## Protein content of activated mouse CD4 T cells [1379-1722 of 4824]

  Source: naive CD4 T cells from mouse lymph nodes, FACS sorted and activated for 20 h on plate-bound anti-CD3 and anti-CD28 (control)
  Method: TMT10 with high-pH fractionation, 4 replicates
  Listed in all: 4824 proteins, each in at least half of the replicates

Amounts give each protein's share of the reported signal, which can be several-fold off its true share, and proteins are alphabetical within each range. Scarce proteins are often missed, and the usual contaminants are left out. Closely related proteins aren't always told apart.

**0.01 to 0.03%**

| gene | description |
| --- | --- |
| Aars2 | Alanine--tRNA ligase, mitochondrial |
| Abcc1 | Multidrug resistance-associated protein 1 |
| Ablim1 | Actin-binding LIM protein 1 |
| Acadm | Medium-chain specific acyl-CoA dehydrogenase, mitochondrial |
| Acot2 | Acyl-coenzyme A thioesterase 2, mitochondrial |
| Acot9/Acot10 | Acyl-coenzyme A thioesterase 9, mitochondrial |
| Acsl5 | Long-chain-fatty-acid--CoA ligase 5 |
| Adk | Adenosine kinase |
| Adnp | Activity-dependent neuroprotector homeobox protein |
| Ado | 2-aminoethanethiol dioxygenase |
| Agfg1 | Arf-GAP domain and FG repeat-containing protein 1 |
| Agk | Acylglycerol kinase, mitochondrial |
| Akr7a2 | Aflatoxin B1 aldehyde reductase member 2 |
| Alad | Delta-aminolevulinic acid dehydratase |
| Aldh16a1 | Aldehyde dehydrogenase family 16 member A1 |
| Ambra1 | Activating molecule in BECN1-regulated autophagy protein 1 |
| Anapc2 | Anaphase-promoting complex subunit 2 |
| Ankrd13a | Ankyrin repeat domain-containing protein 13A |
| Anxa2 | Annexin A2 |
| Ap1g2 | AP-1 complex subunit gamma-like 2 |
| Ap1m1 | AP-1 complex subunit mu-1 |
| Ap3d1 | AP-3 complex subunit delta-1 |
| Apbb1ip | Amyloid beta A4 precursor protein-binding family B member 1-interacting protein |
| Apobec3 | DNA dC->dU-editing enzyme APOBEC-3 |
| Arf5 | ADP-ribosylation factor 5 |
| Arfgef2 | Brefeldin A-inhibited guanine nucleotide-exchange protein 2 |
| Arhgap17 | Rho GTPase-activating protein 17 |
| Arhgef7 | Rho guanine nucleotide exchange factor 7 |
| Atg3 | Ubiquitin-like-conjugating enzyme ATG3 |
| Atl3 | Atlastin-3 |
| Atp1b3 | Sodium/potassium-transporting ATPase subunit beta-3 |
| Atp2b1 | Plasma membrane calcium-transporting ATPase 1 |
| Atp6v1c1 | V-type proton ATPase subunit C 1 |
| Atr | Serine/threonine-protein kinase ATR |
| Baz2a | Bromodomain adjacent to zinc finger domain protein 2A |
| Bcat2 | Branched-chain-amino-acid aminotransferase, mitochondrial |
| Blvra | Biliverdin reductase A |
| Brd2 | Bromodomain-containing protein 2 |
| Brix1 | Ribosome biogenesis protein BRX1 homolog |
| Bud23 | 18S rRNA (guanine-N(7))-methyltransferase |
| Bud31 | Protein BUD31 homolog |
| Bzw1 | eIF5-mimic protein 2 |
| Cab39 | Calcium-binding protein 39 |
| Calu | Calumenin |
| Cbx5 | Chromobox protein homolog 5 |
| Cc2d1a | Coiled-coil and C2 domain-containing protein 1A |
| Ccar1 | Cell division cycle and apoptosis regulator protein 1 |
| Ccdc47 | PAT complex subunit CCDC47 |
| Ccdc50 | Coiled-coil domain-containing protein 50 |
| Ccdc6 | Coiled-coil domain-containing protein 6 |
| Ccdc97 | Coiled-coil domain-containing protein 97 |
| Ccr7 | C-C chemokine receptor type 7 |
| Cdca7 | Cell division cycle-associated protein 7 |
| Cdk4 | Cyclin-dependent kinase 4 |
| Celf2 | CUGBP Elav-like family member 2 |
| Cep95 | Centrosomal protein of 95 kDa |
| Cert1 | Ceramide transfer protein |
| Champ1 | Chromosome alignment-maintaining phosphoprotein 1 |
| Chd7 | Chromodomain-helicase-DNA-binding protein 7 |
| Chmp1a | Charged multivesicular body protein 1a |
| Clic1 | Chloride intracellular channel protein 1 |
| Clint1 | Clathrin interactor 1 |
| Clk3 | Dual specificity protein kinase CLK3 |
| Cmtr2 | Cap-specific mRNA (nucleoside-2'-O-)-methyltransferase 2 |
| Cnpy2 | Protein canopy homolog 2 |
| Cope | Coatomer subunit epsilon |
| Cops2 | COP9 signalosome complex subunit 2 |
| Cpne3 | Copine-3 |
| Creld2 | Protein disulfide isomerase Creld2 |
| Csnk2b | Casein kinase II subunit beta |
| Ctu1 | Cytoplasmic tRNA 2-thiolation protein 1 |
| Cul2 | Cullin-2 |
| Cxxc1 | CXXC-type zinc finger protein 1 |
| Cyc1 | Cytochrome c1, heme protein, mitochondrial |
| Cyp51a1 | Lanosterol 14-alpha demethylase |
| Dazap1 | DAZ-associated protein 1 |
| Ddt | D-dopachrome decarboxylase |
| Ddx3y | ATP-dependent RNA helicase DDX3Y |
| Dgkz | Diacylglycerol kinase zeta |
| Dnajc3 | DnaJ homolog subfamily C member 3 |
| Dok2 | Docking protein 2 |
| Dtymk | Thymidylate kinase |
| Dus3l | tRNA-dihydrouridine(47) synthase [NAD(P)(+)]-like |
| Dync1li1 | Cytoplasmic dynein 1 light intermediate chain 1 |
| Ecd | Protein ecdysoneless homolog |
| Eef1akmt1 | EEF1A lysine methyltransferase 1 |
| Ehd1 | EH domain-containing protein 1 |
| Ehd4 | EH domain-containing protein 4 |
| Eif2b5 | Translation initiation factor eIF2B subunit epsilon |
| Ell | RNA polymerase II elongation factor ELL |
| Elp2 | Elongator complex protein 2 |
| Emc1 | ER membrane protein complex subunit 1 |
| Emd | Emerin |
| Eml2 | Echinoderm microtubule-associated protein-like 2 |
| Endog | Endonuclease G, mitochondrial |
| Engase | Cytosolic endo-beta-N-acetylglucosaminidase |
| Eps15 | Epidermal growth factor receptor substrate 15 |
| Erc1 | ELKS/Rab6-interacting/CAST family member 1 |
| Exoc1 | Exocyst complex component 1 |
| Exoc5 | Exocyst complex component 5 |
| Exosc4 | Exosome complex component RRP41 |
| Exosc6 | Exosome complex component MTR3 |
| Exosc8 | Exosome complex component RRP43 |
| Ezh2 | Histone-lysine N-methyltransferase EZH2 |
| Fabp5 | Fatty acid-binding protein 5 |
| Fam114a2 | Protein FAM114A2 |
| Fam98b | Protein FAM98B |
| Far1 | Fatty acyl-CoA reductase 1 |
| Fbll1 | RNA 2'-O-methyltransferase FBLL1 |
| Fbxo22 | F-box only protein 22 |
| Fbxo3 | F-box only protein 3 |
| Fcf1 | rRNA-processing protein FCF1 homolog |
| Fhl3 | Four and a half LIM domains protein 3 |
| Fkbp15 | FK506-binding protein 15 |
| Fkbp1a | Peptidyl-prolyl cis-trans isomerase FKBP1A |
| Foxp4 | Forkhead box protein P4 |
| Frg1 | Protein FRG1 |
| Fxr2 | RNA-binding protein FXR2 |
| Gfer | FAD-linked sulfhydryl oxidase ALR |
| Gfus | GDP-L-fucose synthase |
| Glyr1 | Cytokine-like nuclear factor N-PAC |
| Gna13 | Guanine nucleotide-binding protein subunit alpha-13 |
| Gnai3 | Guanine nucleotide-binding protein G(i) subunit alpha-3 |
| Gnl1 | Guanine nucleotide-binding protein-like 1 |
| Golga2 | Golgin subfamily A member 2 |
| Golga3 | Golgin subfamily A member 3 |
| Gramd1b | Protein Aster-B |
| Grhpr | Glyoxylate reductase/hydroxypyruvate reductase |
| Gripap1 | GRIP1-associated protein 1 |
| Gsr | Glutathione reductase, mitochondrial |
| Gtf3c4 | General transcription factor 3C polypeptide 4 |
| H2-Q7/H2-Q9 | H-2 class I histocompatibility antigen, Q7 alpha chain |
| Hccs | Holocytochrome c-type synthase |
| Hdac2 | Histone deacetylase 2 |
| Hdhd5 | Haloacid dehalogenase-like hydrolase domain-containing 5 |
| Herc2 | E3 ubiquitin-protein ligase HERC2 |
| Herc4 | Probable E3 ubiquitin-protein ligase HERC4 |
| Hexim1 | Protein HEXIM1 |
| Hira | Protein HIRA |
| Hivep3 | Transcription factor HIVEP3 |
| Hltf | Helicase-like transcription factor |
| Hnrnpab | Heterogeneous nuclear ribonucleoprotein A/B |
| Hnrnpll | Heterogeneous nuclear ribonucleoprotein L-like |
| Hpf1 | Histone PARylation factor 1 |
| Hspa1a/Hspa1b/Hspa1l | Heat shock 70 kDa protein 1A |
| Iars2 | Isoleucine--tRNA ligase, mitochondrial |
| Ikbke | Inhibitor of nuclear factor kappa-B kinase subunit epsilon |
| Ilkap | Integrin-linked kinase-associated serine/threonine phosphatase 2C |
| Imp3 | U3 small nucleolar ribonucleoprotein protein IMP3 |
| Impa1 | Inositol monophosphatase 1 |
| Inpp5f | Phosphatidylinositide phosphatase SAC2 |
| Ints11 | Integrator complex subunit 11 |
| Ints3 | Integrator complex subunit 3 |
| Itgb7 | Integrin beta-7 |
| Itpr2 | Inositol 1,4,5-trisphosphate-gated calcium channel ITPR2 |
| Jak3 | Tyrosine-protein kinase JAK3 |
| Kdm5c | Lysine-specific demethylase 5C |
| Kif20b | Kinesin-like protein KIF20B |
| Kmt2a | Histone-lysine N-methyltransferase 2A |
| Kri1 | Protein KRI1 homolog |
| Lad1 | Ladinin-1 |
| Larp4 | La-related protein 4 |
| Lemd2 | LEM domain-containing protein 2 |
| Llph | Protein LLP homolog |
| Lman1 | Protein ERGIC-53 |
| Lonp2 | Lon protease homolog 2, peroxisomal |
| Lrch3 | DISP complex protein LRCH3 |
| Lrrc40 | Leucine-rich repeat-containing protein 40 |
| Malt1 | Mucosa-associated lymphoid tissue lymphoma translocation protein 1 homolog |
| Map3k4 | Mitogen-activated protein kinase kinase kinase 4 |
| Map4k4 | Mitogen-activated protein kinase kinase kinase kinase 4 |
| Mcm3ap | Germinal-center associated nuclear protein |
| Mepce | 7SK snRNA methylphosphate capping enzyme |
| Mettl13 | eEF1A lysine and N-terminal methyltransferase |
| Mfn2 | Mitofusin-2 |
| Mga | MAX gene-associated protein |
| Mink1 | Misshapen-like kinase 1 |
| Mios | GATOR2 complex protein MIOS |
| Mipep | Mitochondrial intermediate peptidase |
| Mlh1 | DNA mismatch repair protein Mlh1 |
| Mrpl45 | Large ribosomal subunit protein mL45 |
| Mrps22 | Small ribosomal subunit protein mS22 |
| Mrps34 | Small ribosomal subunit protein mS34 |
| Msra | Mitochondrial peptide methionine sulfoxide reductase |
| Mtarc2 | Mitochondrial amidoxime reducing component 2 |
| Mtco2 | Cytochrome c oxidase subunit 2 |
| Mtdh | Protein LYRIC |
| Mtx1 | Metaxin-1 |
| Myo18a | Unconventional myosin-XVIIIa |
| Nab2 | NGFI-A-binding protein 2 |
| Nbeal2 | Neurobeachin-like protein 2 |
| Ncbp3 | Nuclear cap-binding protein subunit 3 |
| Ncdn | Neurochondrin |
| Nckap1l | Nck-associated protein 1-like |
| Nek9 | Serine/threonine-protein kinase Nek9 |
| Ngdn | Neuroguidin |
| Nif3l1 | NIF3-like protein 1 |
| Nip7 | 60S ribosome subunit biogenesis protein NIP7 homolog |
| Nle1 | Notchless protein homolog 1 |
| Nop9 | Nucleolar protein 9 |
| Nploc4 | Nuclear protein localization protein 4 homolog |
| Nsun4 | 5-cytosine rRNA methyltransferase NSUN4 |
| Nudcd1 | NudC domain-containing protein 1 |
| Nup88 | Nuclear pore complex protein Nup88 |
| Osgep | tRNA N6-adenosine threonylcarbamoyltransferase |
| Otud4 | OTU domain-containing protein 4 |
| Pak1ip1 | p21-activated protein kinase-interacting protein 1 |
| Pals2 | Protein PALS2 |
| Papola | Poly(A) polymerase alpha |
| Parn | Poly(A)-specific ribonuclease PARN |
| Pccb | Propionyl-CoA carboxylase beta chain, mitochondrial |
| Pcyt2 | Ethanolamine-phosphate cytidylyltransferase |
| Pde12 | 2',5'-phosphodiesterase 12 |
| Pgp | Glycerol-3-phosphate phosphatase |
| Phf14 | PHD finger protein 14 |
| Phip | PH-interacting protein |
| Pithd1 | PITH domain-containing protein 1 |
| Pkn2 | Serine/threonine-protein kinase N2 |
| Plrg1 | Pleiotropic regulator 1 |
| Pmm2 | Phosphomannomutase 2 |
| Poldip2 | Polymerase delta-interacting protein 2 |
| Polr1c | DNA-directed RNA polymerases I and III subunit RPAC1 |
| Polr3c | DNA-directed RNA polymerase III subunit RPC3 |
| Ppil4 | Peptidyl-prolyl cis-trans isomerase-like 4 |
| Ppp3cb/Ppp3ca | Serine/threonine-protein phosphatase 2B catalytic subunit beta isoform |
| Ppp6r3 | Serine/threonine-protein phosphatase 6 regulatory subunit 3 |
| Ppwd1 | Peptidylprolyl isomerase domain and WD repeat-containing protein 1 |
| Prdx2 | Peroxiredoxin-2 |
| Prdx4 | Peroxiredoxin-4 |
| Prim2 | DNA primase large subunit |
| Prkcb | Protein kinase C beta type |
| Prkd2 | Serine/threonine-protein kinase D2 |
| Prp4k | Serine/threonine-protein kinase PRP4 homolog |
| Psma4 | Proteasome subunit alpha type-4 |
| Psmd11 | 26S proteasome non-ATPase regulatory subunit 11 |
| Psmd4 | 26S proteasome non-ATPase regulatory subunit 4 |
| Psmd8 | 26S proteasome non-ATPase regulatory subunit 8 |
| Psme3 | Proteasome activator complex subunit 3 |
| Psph | Phosphoserine phosphatase |
| Ptcd3 | Small ribosomal subunit protein mS39 |
| Ptgr3 | Prostaglandin reductase-3 |
| Ptpn1 | Tyrosine-protein phosphatase non-receptor type 1 |
| Pum1 | Pumilio homolog 1 |
| Pwp2 | Periodic tryptophan protein 2 homolog |
| Pycr2 | Pyrroline-5-carboxylate reductase 2 |
| Qtrt1 | Queuine tRNA-ribosyltransferase catalytic subunit 1 |
| Rab14 | Ras-related protein Rab-14 |
| Rab1b/Rab1a | Ras-related protein Rab-1B |
| Rab2b/Rab2a | Ras-related protein Rab-2B |
| Rab8b | Ras-related protein Rab-8B |
| Rabep2 | Rab GTPase-binding effector protein 2 |
| Rabgef1 | Rab5 GDP/GTP exchange factor |
| Ran/Rasl2-9 | GTP-binding nuclear protein Ran |
| Rasa3 | Ras GTPase-activating protein 3 |
| Rbbp5 | Retinoblastoma-binding protein 5 |
| Rbbp6 | E3 ubiquitin-protein ligase RBBP6 |
| Rbl1 | Retinoblastoma-like protein 1 |
| Rbm12b1/Rbm12b2 | RNA-binding protein 12B-A |
| Rbm17 | Splicing factor 45 |
| Rbm27 | RNA-binding protein 27 |
| Rbm4b | RNA-binding protein 4B |
| Rbmx2 | RNA-binding motif protein, X-linked 2 |
| Rcl1 | RNA 3'-terminal phosphate cyclase-like protein |
| Relb | Transcription factor RelB |
| Riok3 | Serine/threonine-protein kinase RIO3 |
| Riox2 | Ribosomal oxygenase 2 |
| Rpf1 | Ribosome production factor 1 |
| Rpia | Ribose-5-phosphate isomerase |
| Rpl24 | Large ribosomal subunit protein eL24 |
| Rpusd2 | Pseudouridylate synthase RPUSD2 |
| Rrp1 | Ribosomal RNA processing protein 1 homolog A |
| Sap30bp | SAP30-binding protein |
| Scfd1 | Sec1 family domain-containing protein 1 |
| Scyl1 | N-terminal kinase-like protein |
| Sdhb | Succinate dehydrogenase [ubiquinone] iron-sulfur subunit, mitochondrial |
| Senp1 | Sentrin-specific protease 1 |
| Sf3a2 | Splicing factor 3A subunit 2 |
| Sh3bgrl3 | SH3 domain-binding glutamic acid-rich-like protein 3 |
| Sh3gl1 | Endophilin-A2 |
| Slc12a7 | Solute carrier family 12 member 7 |
| Slx9 | Ribosome biogenesis protein SLX9 homolog |
| Smarcd1 | SWI/SNF-related matrix-associated actin-dependent regulator of chromatin subfamily D member 1 |
| Smg8 | Nonsense-mediated mRNA decay factor SMG8 |
| Snap47 | Synaptosomal-associated protein 47 |
| Snrnp40 | U5 small nuclear ribonucleoprotein 40 kDa protein |
| Snrpb2 | U2 small nuclear ribonucleoprotein B'' |
| Snx1 | Sorting nexin-1 |
| Spag7 | Sperm-associated antigen 7 |
| Srp54 | Signal recognition particle subunit SRP54 |
| Srpra | Signal recognition particle receptor subunit alpha |
| Srsf5 | Serine/arginine-rich splicing factor 5 |
| Stag2 | Cohesin subunit SA-2 |
| Stap1 | Signal-transducing adaptor protein 1 |
| Stat6 | Signal transducer and transcription activator 6 |
| Suv39h1 | Histone-lysine N-methyltransferase SUV39H1 |
| Taok3 | Serine/threonine-protein kinase TAO3 |
| Tapbpl | Tapasin-related protein |
| Tbc1d17 | TBC1 domain family member 17 |
| Tbcb | Tubulin-folding cofactor B |
| Tcf25 | Ribosome quality control complex subunit TCF25 |
| Tecpr1 | Tectonin beta-propeller repeat-containing protein 1 |
| Tes | Testin |
| Thada | tRNA (32-2'-O)-methyltransferase regulator THADA |
| Them6 | Protein THEM6 |
| Thoc5 | THO complex subunit 5 homolog |
| Thoc6 | THO complex subunit 6 homolog |
| Thoc7 | THO complex subunit 7 homolog |
| Thumpd1 | THUMP domain-containing protein 1 |
| Tial1 | Nucleolysin TIAR |
| Tmed10 | Transmembrane emp24 domain-containing protein 10 |
| Tmed2 | Transmembrane emp24 domain-containing protein 2 |
| Tmed9/Tmed4 | Transmembrane emp24 domain-containing protein 9 |
| Tomm70 | Mitochondrial import receptor subunit TOM70 |
| Tor1aip1 | Torsin-1A-interacting protein 1 |
| Trim56 | E3 ubiquitin-protein ligase TRIM56 |
| Trmt6 | tRNA (adenine(58)-N(1))-methyltransferase non-catalytic subunit TRM6 |
| Tubb1 | Tubulin beta-1 chain |
| Tubgcp3 | Gamma-tubulin complex component 3 |
| Tut7 | Terminal uridylyltransferase 7 |
| Twf2 | Twinfilin-2 |
| U2af2 | Splicing factor U2AF 65 kDa subunit |
| Ube4a | Ubiquitin conjugation factor E4 A |
| Ubxn6 | UBX domain-containing protein 6 |
| Ufd1 | Ubiquitin recognition factor in ER-associated degradation protein 1 |
| Ufl1 | E3 UFM1-protein ligase 1 |
| Uhrf2 | E3 ubiquitin-protein ligase UHRF2 |
| Ung | Uracil-DNA glycosylase |
| Usp10 | Ubiquitin carboxyl-terminal hydrolase 10 |
| Usp16 | Ubiquitin carboxyl-terminal hydrolase 16 |
| Usp3 | Ubiquitin carboxyl-terminal hydrolase 3 |
| Usp34 | Ubiquitin carboxyl-terminal hydrolase 34 |
| Usp36 | Ubiquitin carboxyl-terminal hydrolase 36 |
| Vps33b | Vacuolar protein sorting-associated protein 33B |
| Vps39 | Vam6/Vps39-like protein |
| Vsir | V-type immunoglobulin domain-containing suppressor of T-cell activation |
| Vwa8 | von Willebrand factor A domain-containing protein 8 |
| Wars1 | Tryptophan--tRNA ligase, cytoplasmic |
| Wdr12 | Ribosome biogenesis protein WDR12 |
| Wdr37 | WD repeat-containing protein 37 |
| Wdr4 | tRNA (guanine-N(7)-)-methyltransferase non-catalytic subunit WDR4 |
| Ywhaz | 14-3-3 protein zeta/delta |
| Zmym2 | Zinc finger MYM-type protein 2 |
| Znf512 | Zinc finger protein 512 |
| Znf598 | E3 ubiquitin-protein ligase ZNF598 |